# TGGT1_305850, RNA recognition motif-containing protein in Toxoplasma gondii

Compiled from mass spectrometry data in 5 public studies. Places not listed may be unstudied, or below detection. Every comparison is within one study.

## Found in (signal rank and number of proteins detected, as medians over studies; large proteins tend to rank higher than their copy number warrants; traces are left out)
tachyzoites — #320 of 4400 (3 studies, 260 to 490)
cultured cells — #320 of 2600 (1 study)

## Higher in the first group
Toxoplasma gondii infection vs uninfected, in cultured human cells: quantified only in infected (n=6)